## Gallus gallus MORC1 – MORC family CW-type zinc finger 2

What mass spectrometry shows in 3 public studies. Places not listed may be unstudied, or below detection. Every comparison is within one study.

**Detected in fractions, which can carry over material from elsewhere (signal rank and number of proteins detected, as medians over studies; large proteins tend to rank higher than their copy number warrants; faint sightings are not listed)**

  DT40 cells, chromatin — #360 of 4200 (1 study)

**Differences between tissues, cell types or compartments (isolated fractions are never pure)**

  Gallus gallus embryo cells; migrasomes (collagen) vs cell body: 2.6-fold lower (n=3)
  Gallus gallus embryo cells; migrasomes (trypsin) vs cell body: 2.6-fold lower (n=2)

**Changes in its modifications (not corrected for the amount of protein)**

  S614 phosphorylation (A0A3Q3B150): chicken embryos (blastoderm); 4 h incubation at 37.8 °C vs diapause: 1.5-fold higher (n=3)
  S747 phosphorylation (A0A3Q3B150): chicken embryos (blastoderm); 4 h incubation at 37.8 °C vs diapause: 1.4-fold higher (n=3)